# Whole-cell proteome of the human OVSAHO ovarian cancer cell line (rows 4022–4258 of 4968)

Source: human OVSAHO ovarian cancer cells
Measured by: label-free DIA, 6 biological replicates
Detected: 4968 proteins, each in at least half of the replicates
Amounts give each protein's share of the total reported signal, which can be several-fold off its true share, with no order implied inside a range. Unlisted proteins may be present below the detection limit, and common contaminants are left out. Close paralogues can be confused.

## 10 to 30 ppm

| gene | protein name |
| --- | --- |
| ABRACL | Costars family protein ABRACL |
| ACSS3 | Acyl-CoA synthetase short-chain family member 3, mitochondrial |
| AFF4 | AF4/FMR2 family member 4 |
| AGAP3 | Arf-GAP with GTPase, ANK repeat and PH domain-containing protein 3 |
| AKAP9 | A-kinase anchor protein 9 |
| ALCAM | CD166 antigen |
| ALG1 | Chitobiosyldiphosphodolichol beta-mannosyltransferase |
| ANKLE2 | Ankyrin repeat and LEM domain-containing protein 2 |
| ANKMY2 | Ankyrin repeat and MYND domain-containing protein 2 |
| AP1G2 | AP-1 complex subunit gamma-like 2 |
| APPL2 | DCC-interacting protein 13-beta |
| ARL2BP | ADP-ribosylation factor-like protein 2-binding protein |
| AS3MT | Arsenite methyltransferase |
| ASDURF | ASNSD1 upstream open reading frame protein |
| ATAD2 | ATPase family AAA domain-containing protein 2 |
| ATAT1 | Alpha-tubulin N-acetyltransferase 1 |
| ATG13 | Autophagy-related protein 13 |
| ATG16L1 | Autophagy-related protein 16-1 |
| ATPAF2 | ATP synthase mitochondrial F1 complex assembly factor 2 |
| ATR | Serine/threonine-protein kinase ATR |
| AVEN | Cell death regulator Aven |
| BCL9L | B-cell CLL/lymphoma 9-like protein |
| BID | BH3-interacting domain death agonist |
| BMI1 | Polycomb complex protein BMI-1 |
| BRD1 | Bromodomain-containing protein 1 |
| C1orf226 | Uncharacterized protein C1orf226 |
| CARMIL1 | F-actin-uncapping protein LRRC16A |
| CBX4 | E3 SUMO-protein ligase CBX4 |
| CCDC186 | Coiled-coil domain-containing protein 186 |
| CCNY | Cyclin-Y |
| CDC42BPA | Serine/threonine-protein kinase MRCK alpha |
| CDCA8 | Borealin |
| CENPV | Centromere protein V |
| CEP170B | Centrosomal protein of 170 kDa protein B |
| CEP43 | Centrosomal protein 43 |
| CHD8 | Chromodomain-helicase-DNA-binding protein 8 |
| CHMP2B | Charged multivesicular body protein 2b |
| CHTOP | Chromatin target of PRMT1 protein |
| CHURC1 | Protein Churchill |
| CLMN | Calmin |
| COIL | Coilin |
| COMMD7 | COMM domain-containing protein 7 |
| COX7A2L | Cytochrome c oxidase subunit 7A2-like, mitochondrial |
| CPAP | Centrosomal P4.1-associated protein |
| CRTC1 | CREB-regulated transcription coactivator 1 |
| CUL7 | Cullin-7 |
| CUX1 | Homeobox protein cut-like 1 |
| CXADR | Coxsackievirus and adenovirus receptor |
| CYP20A1 | Cytochrome P450 20A1 |
| CYP2S1 | Cytochrome P450 2S1 |
| CYP4F11 | Cytochrome P450 4F11 |
| DCAF1 | DDB1- and CUL4-associated factor 1 |
| DCTD | Deoxycytidylate deaminase |
| DDX28 | Probable ATP-dependent RNA helicase DDX28 |
| DGLUCY | D-glutamate cyclase, mitochondrial |
| DHRS7B | Dehydrogenase/reductase SDR family member 7B |
| DIMT1 | Dimethyladenosine transferase |
| DNAAF10 | Dynein axonemal assembly factor 10 |
| DSN1 | Kinetochore-associated protein DSN1 homolog |
| DUS1L | tRNA-dihydrouridine(16/17) synthase [NAD(P)(+)]-like |
| EDC3 | Enhancer of mRNA-decapping protein 3 |
| EGLN1 | Egl nine homolog 1 |
| EIF1AD | Probable RNA-binding protein EIF1AD |
| ELL | RNA polymerase II elongation factor ELL |
| EML1 | Echinoderm microtubule-associated protein-like 1 |
| ENDOD1 | Endonuclease domain-containing 1 protein |
| EPN1 | Epsin-1 |
| EYA3 | Protein phosphatase EYA3 |
| F8A1 | 40-kDa huntingtin-associated protein |
| FASTKD5 | FAST kinase domain-containing protein 5, mitochondrial |
| FBXL8 | F-box/LRR-repeat protein 8 |
| FCHO2 | F-BAR domain only protein 2 |
| FKBP14 | Peptidyl-prolyl cis-trans isomerase FKBP14 |
| FNBP4 | Formin-binding protein 4 |
| FPGT | Fucose-1-phosphate guanylyltransferase |
| GALNT1 | Polypeptide N-acetylgalactosaminyltransferase 1 |
| GALNT14 | Polypeptide N-acetylgalactosaminyltransferase 14 |
| GFM2 | Ribosome-releasing factor 2, mitochondrial |
| GGACT | Gamma-glutamylaminecyclotransferase |
| GLA | Alpha-galactosidase A |
| GLE1 | mRNA export factor GLE1 |
| GPATCH4 | G patch domain-containing protein 4 |
| GPC4 | Glypican-4 |
| GRPEL2 | GrpE protein homolog 2, mitochondrial |
| GTF3C3 | General transcription factor 3C polypeptide 3 |
| H1-1 | Histone H1.1 |
| HAUS5 | HAUS augmin-like complex subunit 5 |
| HDHD5 | Haloacid dehalogenase-like hydrolase domain-containing 5 |
| HJURP | Holliday junction recognition protein |
| HMCES | Abasic site processing protein HMCES |
| HMGN1 | Non-histone chromosomal protein HMG-14 |
| HOXB6 | Homeobox protein Hox-B6 |
| HSPA13 | Heat shock 70 kDa protein 13 |
| HTT | Huntingtin |
| HUS1 | Checkpoint protein HUS1 |
| HYI | Putative hydroxypyruvate isomerase |
| IFT172 | Intraflagellar transport protein 172 homolog |
| IFT27 | Intraflagellar transport protein 27 homolog |
| INA | Alpha-internexin |
| INTS10 | Integrator complex subunit 10 |
| INTS12 | Integrator complex subunit 12 |
| INTS6 | Integrator complex subunit 6 |
| IRAK1 | Interleukin-1 receptor-associated kinase 1 |
| KIF14 | Kinesin-like protein KIF14 |
| KIN | DNA/RNA-binding protein KIN17 |
| LAMA2 | Laminin subunit alpha-2 |
| LARP4 | La-related protein 4 |
| LIMA1 | LIM domain and actin-binding protein 1 |
| MAP7 | Ensconsin |
| MBIP | MAP3K12-binding inhibitory protein 1 |
| MDP1 | Magnesium-dependent phosphatase 1 |
| MED14 | Mediator of RNA polymerase II transcription subunit 14 |
| METAP2 | Methionine aminopeptidase 2 |
| MFF | Mitochondrial fission factor |
| MFSD1 | Lysosomal dipeptide transporter MFSD1 |
| MGME1 | Mitochondrial genome maintenance exonuclease 1 |
| MISP | Mitotic interactor and substrate of PLK1 |
| MMTAG2 | Multiple myeloma tumor-associated protein 2 |
| MPHOSPH10 | U3 small nucleolar ribonucleoprotein protein MPP10 |
| MRM1 | rRNA methyltransferase 1, mitochondrial |
| MROH1 | Maestro heat-like repeat-containing protein family member 1 |
| MRRF | Ribosome-recycling factor, mitochondrial |
| MTHFS | 5-formyltetrahydrofolate cyclo-ligase |
| MUC16 | Mucin-16 |
| MVB12A | Multivesicular body subunit 12A |
| MYH11 | Myosin-11 |
| MYH14 | Myosin-14 |
| NAB1 | NGFI-A-binding protein 1 |
| NABP2 | SOSS complex subunit B1 |
| NAXD | ATP-dependent (S)-NAD(P)H-hydrate dehydratase |
| NCAPD3 | Condensin-2 complex subunit D3 |
| NCK2 | Cytoplasmic protein NCK2 |
| NCOR2 | Nuclear receptor corepressor 2 |
| NDUFS6 | NADH dehydrogenase [ubiquinone] iron-sulfur protein 6, mitochondrial |
| NECAP1 | Adaptin ear-binding coat-associated protein 1 |
| NECTIN2 | Nectin-2 |
| NFIX | Nuclear factor 1 X-type |
| NLRX1 | NLR family member X1 |
| NOA1 | Nitric oxide-associated protein 1 |
| NT5C3A | Cytosolic 5'-nucleotidase 3A |
| NUDT12 | NAD-capped RNA hydrolase NUDT12 |
| OAS3 | 2'-5'-oligoadenylate synthase 3 |
| ORC5 | Origin recognition complex subunit 5 |
| OTUD6B | Deubiquitinase OTUD6B |
| PARP9 | Protein mono-ADP-ribosyltransferase PARP9 |
| PCIF1 | mRNA (2'-O-methyladenosine-N(6)-)-methyltransferase |
| PDZD11 | PDZ domain-containing protein 11 |
| PHC3 | Polyhomeotic-like protein 3 |
| PI4KA | Phosphatidylinositol 4-kinase alpha |
| PIK3CB | Phosphatidylinositol 4,5-bisphosphate 3-kinase catalytic subunit beta isoform |
| PNKP | Bifunctional polynucleotide phosphatase/kinase |
| POFUT2 | GDP-fucose protein O-fucosyltransferase 2 |
| POLA2 | DNA polymerase alpha subunit B |
| POLR3D | DNA-directed RNA polymerase III subunit RPC4 |
| POLR3F | DNA-directed RNA polymerase III subunit RPC6 |
| POU2F1 | POU domain, class 2, transcription factor 1 |
| PPL | Periplakin |
| PPP1R10 | Serine/threonine-protein phosphatase 1 regulatory subunit 10 |
| PRSS21 | Testisin |
| PSME3IP1 | PSME3-interacting protein |
| PTDSS2 | Phosphatidylserine synthase 2 |
| PTGIS | Prostacyclin synthase |
| PTPN14 | Tyrosine-protein phosphatase non-receptor type 14 |
| PTPN2 | Tyrosine-protein phosphatase non-receptor type 2 |
| PTPRS | Receptor-type tyrosine-protein phosphatase S |
| PUM2 | Pumilio homolog 2 |
| PXDN | Peroxidasin homolog |
| PXN | Paxillin |
| QRSL1 | Glutamyl-tRNA(Gln) amidotransferase subunit A, mitochondrial |
| RAB29 | Ras-related protein Rab-7L1 |
| RAB8B | Ras-related protein Rab-8B |
| RAP2B | Ras-related protein Rap-2b |
| RBMXL1 | RNA binding motif protein, X-linked-like-1 |
| REPS1 | RalBP1-associated Eps domain-containing protein 1 |
| RETREG3 | Reticulophagy regulator 3 |
| RETSAT | All-trans-retinol 13,14-reductase |
| REXO4 | RNA exonuclease 4 |
| RFT1 | Man(5)GlcNAc(2)-PP-dolichol translocation protein RFT1 |
| RHBDD1 | Rhomboid-related protein 4 |
| RPP40 | Ribonuclease P protein subunit p40 |
| RPS6KA4 | Ribosomal protein S6 kinase alpha-4 |
| SAMD1 | Sterile alpha motif domain-containing protein 1 |
| SCLY | Selenocysteine lyase |
| SCYL2 | SCY1-like protein 2 |
| SEPTIN3 | Neuronal-specific septin-3 |
| SESN2 | Sestrin-2 |
| SIPA1 | Signal-induced proliferation-associated protein 1 |
| SIRT2 | NAD-dependent protein deacetylase sirtuin-2 |
| SLC20A1 | Sodium-dependent phosphate transporter 1 |
| SLC39A6 | Zinc transporter ZIP6 |
| SMG1 | Serine/threonine-protein kinase SMG1 |
| SMIM20 | Small integral membrane protein 20 |
| SMPDL3B | Acid sphingomyelinase-like phosphodiesterase 3b |
| SSBP3 | Single-stranded DNA-binding protein 3 |
| STAG1 | Cohesin subunit SA-1 |
| STK38 | Serine/threonine-protein kinase 38 |
| STK38L | Serine/threonine-protein kinase 38-like |
| STK4/STK3 | Serine/threonine-protein kinase 4 |
| TAF2 | Transcription initiation factor TFIID subunit 2 |
| TBC1D2 | TBC1 domain family member 2A |
| TBK1 | Serine/threonine-protein kinase TBK1 |
| TENM3 | Teneurin-3 |
| TFIP11 | Tuftelin-interacting protein 11 |
| TIGAR | Fructose-2,6-bisphosphatase TIGAR |
| TMEM120A | Transmembrane protein 120A |
| TMEM209 | Transmembrane protein 209 |
| TMEM223 | Transmembrane protein 223 |
| TMEM63A | Mechanosensitive cation channel TMEM63A |
| TOM1L2 | TOM1-like protein 2 |
| TPRN | Taperin |
| TRIM32 | E3 ubiquitin-protein ligase TRIM32 |
| TRMT1L | tRNA (guanine(27)-N(2))-dimethyltransferase |
| TRPC4AP | Short transient receptor potential channel 4-associated protein |
| TSC22D4 | TSC22 domain family protein 4 |
| TSEN34 | tRNA-splicing endonuclease subunit Sen34 |
| TSSC4 | U5 small nuclear ribonucleoprotein TSSC4 |
| UBA7 | Ubiquitin-like modifier-activating enzyme 7 |
| UBASH3A | Ubiquitin-associated and SH3 domain-containing protein A |
| URB1 | Nucleolar pre-ribosomal-associated protein 1 |
| VAMP4 | Vesicle-associated membrane protein 4 |
| VCPIP1 | Deubiquitinating protein VCPIP1 |
| VPS13A | Intermembrane lipid transfer protein VPS13A |
| VPS50 | Syndetin |
| WASH6P | WAS protein family homolog 6 |
| WDR46 | WD repeat-containing protein 46 |
| XRCC4 | DNA repair protein XRCC4 |
| YRDC | Threonylcarbamoyl-AMP synthase |
| ZC3H7B | Zinc finger CCCH domain-containing protein 7B |
| ZFP36L2 | mRNA decay activator protein ZFP36L2 |
| ZFP91 | E3 ubiquitin-protein ligase ZFP91 |
| ZFYVE16 | Zinc finger FYVE domain-containing protein 16 |
| ZNF217 | Zinc finger protein 217 |
| ZNF22 | Zinc finger protein 22 |
| ZNF24 | Zinc finger protein 24 |
| ZNF280C | Zinc finger protein 280C |
| ZNF428 | Zinc finger protein 428 |
| ZNF512B | Zinc finger protein 512B |